PA4394, Small-conductance mechanosensitive channel in Pseudomonas aeruginosa

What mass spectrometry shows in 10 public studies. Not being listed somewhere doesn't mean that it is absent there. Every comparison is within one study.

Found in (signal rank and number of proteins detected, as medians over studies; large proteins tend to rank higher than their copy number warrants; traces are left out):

- cultured cells (Pseudomonas aeruginosa with Pseudomonas phage WCHPA-P1) | rank 68 of 3400 (1 study)
- cultured cells (Pseudomonas aeruginosa with Pseudomonas phage phiKZ) | rank 840 of 3000 (2 studies, 830 to 850)
- cultured cells | rank 1000 of 3100 (8 studies, middle half 830 to 1400)
- intracellular in epithelial cells (Pseudomonas aeruginosa with Homo sapiens) | rank 1400 of 4200 (1 study)

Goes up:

- carbenicillin (4 h) vs untreated 4 h control — Pseudomonas aeruginosa clinical isolate LESB58 grown in cation-adjusted Mueller-Hinton broth — 3.4-fold (n=4)

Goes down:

- oxaborole-resistant mutant 5 vs wild type — Pseudomonas aeruginosa cultured in LB medium to early stationary phase — 1.7-fold (n=4)
- oxaborole-resistant mutant 7 vs wild type — Pseudomonas aeruginosa cultured in LB medium to early stationary phase — 1.6-fold (n=4)
- 10 µM D3 vs DMSO — Pseudomonas aeruginosa PAO1 cells — 1.6-fold (n=4)